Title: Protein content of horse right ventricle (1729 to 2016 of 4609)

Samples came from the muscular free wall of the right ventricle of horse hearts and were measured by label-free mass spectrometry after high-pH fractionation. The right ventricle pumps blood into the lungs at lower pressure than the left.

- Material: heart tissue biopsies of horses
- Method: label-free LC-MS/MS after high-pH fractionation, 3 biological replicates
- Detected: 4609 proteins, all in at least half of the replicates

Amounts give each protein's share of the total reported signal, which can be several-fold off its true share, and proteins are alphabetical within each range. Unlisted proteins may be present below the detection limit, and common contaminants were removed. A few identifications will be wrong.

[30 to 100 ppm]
Gene name,Description
"""SEPT10""",septin 10
ABCB10,"ATP-binding cassette, sub-family B (MDR/TAP), member 10"
ABR,active BCR-related
ACAT2,acetyl-CoA acetyltransferase 2
ACSF3,acyl-CoA synthetase family member 3
ACSL4,acyl-CoA synthetase long-chain family member 4
AIMP2,aminoacyl tRNA synthetase complex-interacting multifunctional protein 2
AIP,aryl hydrocarbon receptor interacting protein
ALDH16A1,"aldehyde dehydrogenase 16 family, member A1"
ANKRD2,ankyrin repeat domain 2 (stretch responsive muscle)
AP3B1,"adaptor-related protein complex 3, beta 1 subunit"
AQP1,aquaporin 1 (Colton blood group)
ARFGAP2,ADP-ribosylation factor GTPase activating protein 2
ARHGAP18,Rho GTPase activating protein 18
ARPP19,Uncharacterized protein
ATL2,atlastin GTPase 2
ATP1B4,"ATPase, Na+/K+ transporting, beta 4 polypeptide"
ATP6V1D,Uncharacterized protein
ATP6V1H,"ATPase, H+ transporting, lysosomal 50/57kDa, V1 subunit H"
ATR,ATR serine/threonine kinase
AZGP1,"alpha-2-glycoprotein 1, zinc-binding"
BCAP29,B-cell receptor-associated protein 29
BCKDHB,"branched chain keto acid dehydrogenase E1, beta polypeptide"
BCKDK,branched chain ketoacid dehydrogenase kinase
BLMH,bleomycin hydrolase
BTF3,basic transcription factor 3
BZW1,basic leucine zipper and W2 domains 1
C2orf88,chromosome 2 open reading frame 88
CARS,cysteinyl-tRNA synthetase
CCDC124,coiled-coil domain containing 124
CCDC51,coiled-coil domain containing 51
CCDC69,coiled-coil domain containing 69
CCDC93,Uncharacterized protein
CCS,copper chaperone for superoxide dismutase
CD93,CD93 molecule
CDV3,CDV3 homolog (mouse)
CHID1,chitinase domain containing 1
CHMP4B,charged multivesicular body protein 4B
CIAPIN1,cytokine induced apoptosis inhibitor 1
CISD3,CDGSH iron sulfur domain 3
CLASP1,Uncharacterized protein
CLINT1,clathrin interactor 1
CLPX,caseinolytic mitochondrial matrix peptidase chaperone subunit
COA7,cytochrome c oxidase assembly factor 7 (putative)
COPB2,"coatomer protein complex, subunit beta 2 (beta prime)"
COPE,"coatomer protein complex, subunit epsilon"
CORO1C,"coronin, actin binding protein, 1C"
COX6A1,cytochrome c oxidase subunit VIa polypeptide 1
CPOX,coproporphyrinogen oxidase
CRK,v-crk avian sarcoma virus CT10 oncogene homolog
CRKL,v-crk avian sarcoma virus CT10 oncogene homolog-like
CRNKL1,crooked neck pre-mRNA splicing factor 1
CSNK2B,"casein kinase 2, beta polypeptide"
CTBP1,C-terminal binding protein 1
CTPS2,CTP synthase 2
CTSC,cathepsin C
CUL2,cullin 2
CYFIP1,cytoplasmic FMR1 interacting protein 1
CYGB,cytoglobin
D2HGDH,D-2-hydroxyglutarate dehydrogenase
DBNL,drebrin-like
DCTN3,dynactin 3 (p22)
DENR,density-regulated protein
DHRS7,dehydrogenase/reductase (SDR family) member 7
DHX15,DEAH (Asp-Glu-Ala-His) box helicase 15
DPH6,diphthamine biosynthesis 6
ECHDC1,enoyl CoA hydratase domain containing 1
EFEMP1,EGF containing fibulin-like extracellular matrix protein 1
EFTUD2,elongation factor Tu GTP binding domain containing 2
EIF1AX,Uncharacterized protein
EIF3I,"eukaryotic translation initiation factor 3, subunit I"
EIF4A1,eukaryotic translation initiation factor 4A1
EIF4A3,eukaryotic translation initiation factor 4A3
ELAVL1,ELAV like RNA binding protein 1
EMD,emerin
ENDOD1,endonuclease domain containing 1
ENSECAG00000003616,Uncharacterized protein
ENSECAG00000003823,Uncharacterized protein
ENSECAG00000004449,Uncharacterized protein
ENSECAG00000004763,Uncharacterized protein
ENSECAG00000007049,Uncharacterized protein
ENSECAG00000007123,Uncharacterized protein
ENSECAG00000008248,"catenin (cadherin-associated protein), alpha 3"
ENSECAG00000010013,Uncharacterized protein
ENSECAG00000014189,vesicle-associated membrane protein 2 (synaptobrevin 2)
ENSECAG00000015214,Golgi SNAP receptor complex member 2
ENSECAG00000017655,Uncharacterized protein
ENSECAG00000017887,Peptidyl-prolyl cis-trans isomerase
ENSECAG00000019178,Enhancer of rudimentary homolog
ENSECAG00000019760,"Succinate dehydrogenase assembly factor 2, mitochondrial"
ENSECAG00000020296,Uncharacterized protein
ENSECAG00000021404,Uncharacterized protein
EPS15L1,epidermal growth factor receptor pathway substrate 15-like 1
ESYT2,extended synaptotagmin-like protein 2
ETF1,eukaryotic translation termination factor 1
EXOC2,exocyst complex component 2
EXOC4,exocyst complex component 4
FAM114A2,"family with sequence similarity 114, member A2"
FAM210A,"family with sequence similarity 210, member A"
FAM98A,Uncharacterized protein
FGGY,FGGY carbohydrate kinase domain containing
FILIP1,filamin A interacting protein 1
GAPVD1,GTPase activating protein and VPS9 domains 1
GBP6,"guanylate binding protein family, member 6"
GCAT,glycine C-acetyltransferase
GFM2,"G elongation factor, mitochondrial 2"
GLG1,golgi glycoprotein 1
GLUL,glutamate-ammonia ligase
GMFB,"glia maturation factor, beta"
GMPPB,GDP-mannose pyrophosphorylase B
GNA11,"guanine nucleotide binding protein (G protein), alpha 11 (Gq class)"
GNB2L1,"Equus caballus guanine nucleotide binding protein (G protein), beta polypeptide 2-like 1 (GNB2L1), mRNA."
GNG11,"guanine nucleotide binding protein (G protein), gamma 11"
GORASP2,"golgi reassembly stacking protein 2, 55kDa"
GUK1,guanylate kinase 1
HBS1L,HBS1-like translational GTPase
HGS,hepatocyte growth factor-regulated tyrosine kinase substrate
HHATL,hedgehog acyltransferase-like
HIF1AN,"hypoxia inducible factor 1, alpha subunit inhibitor"
HNMT,histamine N-methyltransferase
HNRNPH1,heterogeneous nuclear ribonucleoprotein H1 (H)
HNRNPUL1,heterogeneous nuclear ribonucleoprotein U-like 1
HS1BP3,HCLS1 binding protein 3
HSCB,HscB mitochondrial iron-sulfur cluster co-chaperone
HSD17B12,hydroxysteroid (17-beta) dehydrogenase 12
HSPA6,heat shock 70kDa protein 6 (HSP70B)
IGF2R,insulin-like growth factor 2 receptor
INPP1,inositol polyphosphate-1-phosphatase
INPP5A,"inositol polyphosphate-5-phosphatase, 40kDa"
IP6K3,inositol hexakisphosphate kinase 3
IPO5,importin 5
ISCU,iron-sulfur cluster assembly enzyme
ITGA1,Uncharacterized protein
ITGA5,"integrin, alpha 5 (fibronectin receptor, alpha polypeptide)"
ITGA6,"integrin, alpha 6"
ITGB6,"integrin, beta 6"
KIF1C,kinesin family member 1C
KLHL31,kelch-like family member 31
LAMA5,"laminin, alpha 5"
LCMT1,leucine carboxyl methyltransferase 1
LCP1,lymphocyte cytosolic protein 1 (L-plastin)
LGALS3,"lectin, galactoside-binding, soluble, 3"
LIN7C,lin-7 homolog C (C. elegans)
LMNB1,lamin B1
LXN,latexin
LZIC,leucine zipper and CTNNBIP1 domain containing
MAGED2,"melanoma antigen family D, 2"
MAOA,"Equus caballus monoamine oxidase A (MAOA), mRNA."
MAP1LC3A,microtubule-associated protein 1 light chain 3 alpha
MAP1S,microtubule-associated protein 1S
MAP2K2,mitogen-activated protein kinase kinase 2
MAPK14,mitogen-activated protein kinase 14
MAPKAPK2,mitogen-activated protein kinase-activated protein kinase 2
MAT2B,"methionine adenosyltransferase II, beta"
MBNL1,muscleblind-like splicing regulator 1
MCAM,melanoma cell adhesion molecule
MECP2,methyl CpG binding protein 2
METAP2,methionyl aminopeptidase 2
MGST3,microsomal glutathione S-transferase 3
MIEF1,mitochondrial elongation factor 1
MMRN2,multimerin 2
MRPL1,mitochondrial ribosomal protein L1
MRPL11,mitochondrial ribosomal protein L11
MRPL18,mitochondrial ribosomal protein L18
MRPL27,mitochondrial ribosomal protein L27
MRPL38,mitochondrial ribosomal protein L38
MRPL4,mitochondrial ribosomal protein L4
MRPL46,mitochondrial ribosomal protein L46
MRPS16,mitochondrial ribosomal protein S16
MRPS34,mitochondrial ribosomal protein S34
MRPS6,mitochondrial ribosomal protein S6
MRRF,Mitochondrial ribosome-recycling factor-like protein
MTDH,metadherin
MTFR1L,mitochondrial fission regulator 1-like
MVP,major vault protein
MYH9,"myosin, heavy chain 9, non-muscle"
NAA10,"N(alpha)-acetyltransferase 10, NatA catalytic subunit"
NANS,N-acetylneuraminic acid synthase
NARS,asparaginyl-tRNA synthetase
NCAM1,Uncharacterized protein
NDUFAF5,"NADH dehydrogenase (ubiquinone) complex I, assembly factor 5"
NDUFAF6,"NADH dehydrogenase (ubiquinone) complex I, assembly factor 6"
NEK9,NIMA-related kinase 9
NENF,neudesin neurotrophic factor
NIPSNAP1,nipsnap homolog 1 (C. elegans)
NMT1,N-myristoyltransferase 1
NPEPL1,aminopeptidase-like 1
NRP1,neuropilin 1
NSDHL,NAD(P) dependent steroid dehydrogenase-like
NT5C3A,"5-nucleotidase, cytosolic IIIA"
NUDCD2,NudC domain containing 2
NUDCD3,NudC domain containing 3
NUDT16,nudix (nucleoside diphosphate linked moiety X)-type motif 16
NUDT5,nudix (nucleoside diphosphate linked moiety X)-type motif 5
OAT,ornithine aminotransferase
OSBP,oxysterol binding protein
PDCD6,programmed cell death 6
PDGFRB,"platelet-derived growth factor receptor, beta polypeptide"
PFAS,phosphoribosylformylglycinamidine synthase
PGRMC2,progesterone receptor membrane component 2
PICALM,phosphatidylinositol binding clathrin assembly protein
PITPNB,"phosphatidylinositol transfer protein, beta"
PKIA,"protein kinase (cAMP-dependent, catalytic) inhibitor alpha"
PLCB1,"phospholipase C, beta 1 (phosphoinositide-specific)"
PLCL1,phospholipase C-like 1
PPIL1,peptidylprolyl isomerase (cyclophilin)-like 1
PPM1A,"protein phosphatase, Mg2+/Mn2+ dependent, 1A"
PPOX,protoporphyrinogen oxidase
PPP1R12C,"protein phosphatase 1, regulatory subunit 12C"
PPP3CA,"protein phosphatase 3, catalytic subunit, alpha isozyme"
PPP3R1,Uncharacterized protein
PPT1,palmitoyl-protein thioesterase 1
PRKCDBP,"protein kinase C, delta binding protein"
PRKCG,"protein kinase C, gamma"
PSIP1,"Equus caballus PC4 and SFRS1 interacting protein 1 (PSIP1), mRNA."
PTGFRN,prostaglandin F2 receptor inhibitor
PUF60,poly-U binding splicing factor 60KDa
RAB12,"RAB12, member RAS oncogene family"
RABEP1,"rabaptin, RAB GTPase binding effector protein 1"
RABGAP1,RAB GTPase activating protein 1
RANBP1,RAN binding protein 1
RBBP7,retinoblastoma binding protein 7
RBPMS,RNA binding protein with multiple splicing
REXO2,RNA exonuclease 2
RFTN1,"raftlin, lipid raft linker 1"
RGN,regucalcin
RHOT1,ras homolog family member T1
RNLS,"renalase, FAD-dependent amine oxidase"
ROCK1,"Equus caballus Rho-associated, coiled-coil containing protein kinase 1 (ROCK1), mRNA."
RPL24,ribosomal protein L24
RPL29,ribosomal protein L29
RPL38,ribosomal protein L38
RRAD,Ras-related associated with diabetes
RRAS,related RAS viral (r-ras) oncogene homolog
SARNP,SAP domain-containing ribonucleoprotein-like protein
SCFD2,sec1 family domain containing 2
SEC23IP,SEC23 interacting protein
SEC24C,SEC24 family member C
SENP8,SUMO/sentrin specific peptidase family member 8
SERPINA10,"serpin peptidase inhibitor, clade A (alpha-1 antiproteinase, antitrypsin), member 10"
SERPINA6,"serpin peptidase inhibitor, clade A (alpha-1 antiproteinase, antitrypsin), member 6"
SLAIN2,"SLAIN motif family, member 2"
SMIM12,Small integral membrane protein 12
SNAP23,"synaptosomal-associated protein, 23kDa"
SNF8,"SNF8, ESCRT-II complex subunit"
SNRPD2,small nuclear ribonucleoprotein D2 polypeptide 16.5kDa
SNX6,sorting nexin 6
SNX9,sorting nexin 9
SPCS2,signal peptidase complex subunit 2 homolog (S. cerevisiae)
SQRDL,Uncharacterized protein
SRP72,signal recognition particle 72kDa
SRRM2,serine/arginine repetitive matrix 2
SSBP1,"single-stranded DNA binding protein 1, mitochondrial"
STAT3,signal transducer and activator of transcription 3 (acute-phase response factor)
STAT5A,signal transducer and activator of transcription 5A
STK38L,serine/threonine kinase 38 like
STMN1,Stathmin
SUB1,Uncharacterized protein
SYNPO2L,synaptopodin 2-like
TAMM41,"TAM41, mitochondrial translocator assembly and maintenance protein, homolog (S. cerevisiae)"
TIGAR,chromosome 12 open reading frame 5
TMEM109,transmembrane protein 109
TMEM205,transmembrane protein 205
TMEM263,transmembrane protein 263
TOLLIP,toll interacting protein
TOMM40,translocase of outer mitochondrial membrane 40 homolog (yeast)
TRIM28,tripartite motif containing 28
TRIM47,tripartite motif containing 47
TROVE2,"TROVE domain family, member 2"
TSC22D4,"TSC22 domain family, member 4"
TSTA3,tissue specific transplantation antigen P35B
TTR,transthyretin
TUBB3,"tubulin, beta 3 class III"
TUBB6,"tubulin, beta 6 class V"
UBA3,ubiquitin-like modifier activating enzyme 3
UBAP2L,ubiquitin associated protein 2-like
UBE2D3,ubiquitin-conjugating enzyme E2D 3
UBE2K,ubiquitin-conjugating enzyme E2K
UBL4A,ubiquitin-like 4A
UBXN1,UBX domain protein 1
UBXN6,UBX domain protein 6
UFL1,UFM1-specific ligase 1
USP15,ubiquitin specific peptidase 15
USP28,ubiquitin specific peptidase 28
VPS4B,vacuolar protein sorting 4 homolog B (S. cerevisiae)
VTN,vitronectin
VWA8,von Willebrand factor A domain containing 8
WDR44,WD repeat domain 44